**Anionic phospholipids and gangliosides in mildly diseased bicuspid aortic valve tissue from women**

Bicuspid aortic valves are a congenital form with two leaflets, and they tend to develop stenosis earlier than normal tricuspid valves. Mildly diseased regions were dissected from such valves, removed from female patients at surgery for severe aortic stenosis. A targeted negative-ion LC-SRM assay with class-matched internal standards measured phosphatidylserines, phosphatidylinositols, phosphatidylglycerols, cardiolipins, GM3 gangliosides and lyso forms.

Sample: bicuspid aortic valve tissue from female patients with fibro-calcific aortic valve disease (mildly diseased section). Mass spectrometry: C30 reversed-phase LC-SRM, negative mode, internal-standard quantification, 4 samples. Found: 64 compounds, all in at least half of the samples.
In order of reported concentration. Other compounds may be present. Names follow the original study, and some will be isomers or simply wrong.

- PS 18:0_18:1
- PI 18:0_20:4
- PS 18:0_22:4
- PS 18:0_22:6
- PS 18:0_20:3
- PS 18:0_20:4
- PS 18:0_22:5
- PS 18:0_18:2
- PS 18:1_20:1
- PI 18:1_20:4
- PI 16:0_20:4
- PI 16:0_18:1
- PS 18:1_22:1
- PI 18:0_18:1
- GM3 42:1;O2
- GM3 42:2;O2
- PS 16:0_18:1
- PI 18:1_18:1
- CL 72:8
- PI 18:0_20:3
- PI 16:0_18:2
- CL 72:7
- PG 18:1_18:1
- PG 16:0_18:1
- PS 16:0_18:0
- GM3 40:1;O2
- PI 18:0_22:4
- GM3 18:1;O2/16:0
- PI 18:0_22:5
- GM3 18:1;O2/18:0
- CL 72:6
- PI 17:0_20:4
- PI 18:0_22:6
- GM3 41:1;O2
- PG 18:1_22:6
- PG 18:1_20:4
- PI 16:0_16:0
- CL 74:10
- PG 18:1_22:5
- PG 18:2_22:6
- GM3 38:1;O2
- PI 16:0_16:1
- PG 18:1_22:4
- CL 70:7
- PI 16:0_22:6
- GM3 40:2;O2
- GM3 44:2;O2
- LPI 18:0
- GM3 44:1;O2
- GM3 36:2;O2
- PI 17:0_18:2
- GM3 38:2;O2
- GM3 40:0;O2
- LPS 18:0
- PI 20:4_20:4
- PG 20:4_20:4
- GM3 39:1;O2
- GM3 34:2;O2
- GM3 34:0;O2
- LPS 18:1
- GM3 36:0;O2
- LPI 20:4
- LPI 18:1
- LPS 20:4

Phosphatidylserines dominate this panel: PS 18:0_18:1 heads it and five other stearoyl PS species are among the top seven. PI 18:0_20:4 is the main phosphatidylinositol.